F-box protein 7 (FBXO7) in Felis catus

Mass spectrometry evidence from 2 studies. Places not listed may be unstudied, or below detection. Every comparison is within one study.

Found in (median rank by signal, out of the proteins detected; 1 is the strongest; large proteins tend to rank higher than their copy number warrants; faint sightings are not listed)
oocytes [rank 1000 of 3200 (1 study)]
connective tissue [rank 810 of 1800 (1 study)]
skeletal muscle [rank 1000 of 2100 (1 study)]